## Oryza sativa Os01g0708600 (Trafficking protein particle complex subunit)

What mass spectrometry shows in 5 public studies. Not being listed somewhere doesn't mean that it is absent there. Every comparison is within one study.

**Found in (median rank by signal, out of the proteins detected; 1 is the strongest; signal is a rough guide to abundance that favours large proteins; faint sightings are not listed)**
- leaf  rank 2700 of 7500 (3 studies, 2500 to 5100)
- shoot (Oryza sativa with Rhizoctonia solani)  rank 2200 of 4300 (1 study)
- shoot  rank 2300 of 4300 (1 study)
- seed  rank 3300 of 6000 (1 study)

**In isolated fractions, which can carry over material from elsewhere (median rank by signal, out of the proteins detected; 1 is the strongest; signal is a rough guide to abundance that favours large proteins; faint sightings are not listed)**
- leaf sheath, plasma membrane  rank 520 of 1900 (1 study)

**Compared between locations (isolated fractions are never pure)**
- Oryza sativa | seed vs leaf | 1.6-fold higher (n=3)